## Drosophila melanogaster Ugt302C1 (GM04645p)

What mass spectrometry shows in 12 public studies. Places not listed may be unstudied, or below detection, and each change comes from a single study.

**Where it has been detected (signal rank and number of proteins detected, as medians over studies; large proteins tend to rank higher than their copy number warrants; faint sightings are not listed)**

trachea [#300 of 700 (1 study)]
midgut [#890 of 2400 (1 study)]
larva [#1400 of 5100 (2 studies, 1300 to 1500)]
S2R+ cells [#1400 of 4200 (1 study)]
head [#1600 of 5300 (3 studies, 1200 to 1600)]
prepupa [#2500 of 6900 (1 study)]
testis [#2500 of 5700 (1 study)]

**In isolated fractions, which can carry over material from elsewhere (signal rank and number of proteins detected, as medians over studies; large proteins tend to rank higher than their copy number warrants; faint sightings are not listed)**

S2 cells, lipid droplets [#630 of 4100 (1 study)]
L2-4 cells, soluble nuclear extract [#610 of 3800 (1 study)]

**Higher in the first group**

fat body of third instar Drosophila melanogaster larvae | POLγ exonuclease-deficient mtDNA mutator vs tamas wild-type control | 2.1× (n=4)
Drosophila S2R+ cells | Virilizer knockdown vs lacZ control knockdown | 1.9× (n=4)
wing imaginal discs of third-instar larvae of Drosophila melanogaster | RpS3 heterozygous mutant vs wild type | 2.5× (n=3)

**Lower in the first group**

wing imaginal discs of third-instar larvae of Drosophila melanogaster | additional heterozygous Xrp1 M2-73 mutation vs RpS3 heterozygous mutant alone | 2.3× (n=3)